**CE 24:5**

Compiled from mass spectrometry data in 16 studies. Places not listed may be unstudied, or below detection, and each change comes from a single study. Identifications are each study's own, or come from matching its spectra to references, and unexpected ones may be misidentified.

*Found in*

  blood plasma (Mus musculus)	3 studies
  liver (Mus musculus)	2 studies
  superior frontal grey matter (Homo sapiens)	1 study
  superior frontal white matter (Homo sapiens)	1 study
  superior parietal grey matter (Homo sapiens)	1 study
  superior parietal white matter (Homo sapiens)	1 study
  A375 cells (Homo sapiens)	1 study
  blood plasma (Homo sapiens)	1 study
  aortic valve (Homo sapiens)	1 study
  U2OS cells (Homo sapiens)	1 study
  Hep3B cells (Homo sapiens)	1 study
  HT-1080 cells (Homo sapiens)	1 study
  adrenal gland (Mus musculus)	1 study
  brain (Mus musculus)	1 study
  testis (Mus musculus)	1 study
  heart (Mus musculus)	1 study

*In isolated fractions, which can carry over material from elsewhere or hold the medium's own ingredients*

  kidney cortex, mitochondria (Rattus norvegicus)	1 study

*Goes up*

  fibrotic vs mildly diseased section, in tricuspid aortic valve tissue from female patients with fibro-calcific aortic valve disease: 11× (n=6)
  calcific vs mildly diseased section, in tricuspid aortic valve tissue from female patients with fibro-calcific aortic valve disease: 5.1× (n=6)
  calcific vs mildly diseased section, in tricuspid aortic valve tissue from male patients with fibro-calcific aortic valve disease: 4× (n=8)
  swim training (4 weeks) vs non-swimming, in blood plasma of adult male FVB/N mice: 1.6× (n=6)
  myriocin vs no myriocin, both on trans-unsaturated high-fat diet, in blood plasma of Ldlr-/- mice fed a high-fat diet enriched in trans unsaturated fatty acids: 2.8× (n=10)
  infarct region 24 h after ischemia/reperfusion vs sham control, in left ventricle heart tissue of mice: 8.9× (n=6)
  infarct region 3 days after ischemia/reperfusion vs sham control, in left ventricle heart tissue of mice: 60× (n=6)
  infarct region 7 days after ischemia/reperfusion vs sham control, in left ventricle heart tissue of mice: 14× (n=6)
  border region 24 h after ischemia/reperfusion vs sham control, in left ventricle heart tissue of mice: 5.3× (n=6)
  border region 3 days after ischemia/reperfusion vs sham control, in left ventricle heart tissue of mice: 67× (n=6)
  Fads2 knockout vs wild type, in liver of 8-10 week old male C57BL/6J mice: 4.5× (n=3)
  dimerizer (8 h) vs untreated, in human U2OS osteosarcoma cells expressing Dmr-PERK: 3.7× (n=3)
  dimerizer (24 h) vs untreated, in human U2OS osteosarcoma cells expressing Dmr-PERK: 6.7× (n=3)

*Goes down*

  lauric acid-rich diet vs normal chow, both with vehicle, in plasma of female mice with experimental autoimmune encephalomyelitis: 17× (n=9)
  trans vs cis unsaturated high-fat diet, in blood plasma of Ldlr-/- mice fed a high-fat diet enriched in trans unsaturated fatty acids vs blood plasma of Ldlr-/- mice fed a high-fat diet enriched in cis unsaturated fatty acids: 2.1× (n=10)
  streptozotocin-induced diabetes (16 weeks) vs non-diabetic vehicle, in blood plasma of adult male FVB/NJ mice: 1.6× (n=6)
  oleic acid (24 h) vs basal medium, in wild-type PNPLA3 cells, in human Hep3B cells expressing wild-type PNPLA3: 2.1× (n=12)
  GNB1 siRNA knockdown vs negative control siRNA, in differentiated human subcutaneous adipocytes from cultured primary preadipocytes: 1.6× (n=3)

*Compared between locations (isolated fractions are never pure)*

  infarct vs remote region 3 days after ischemia/reperfusion, in left ventricle heart tissue of mice: 5× higher (n=6)
  infarct vs remote region 7 days after ischemia/reperfusion, in left ventricle heart tissue of mice: 7.8× higher (n=6)